Title: Oryza sativa Nucleolar protein 58 (LOC_Os03g22740)

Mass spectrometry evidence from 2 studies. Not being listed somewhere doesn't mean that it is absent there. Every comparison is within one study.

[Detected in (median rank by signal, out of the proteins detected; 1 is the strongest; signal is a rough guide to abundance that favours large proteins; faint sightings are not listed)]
* shoot: #750 of 4300 (1 study)
* shoot (Oryza sativa with Rhizoctonia solani): #780 of 4300 (1 study)
* leaf: #3500 of 6200 (1 study)

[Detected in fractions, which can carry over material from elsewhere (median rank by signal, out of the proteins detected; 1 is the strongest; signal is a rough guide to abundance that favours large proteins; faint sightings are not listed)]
* shoot, extracellular vesicles (Oryza sativa with Rhizoctonia solani): #820 of 3300 (1 study)
* shoot, extracellular vesicles: #980 of 3900 (1 study)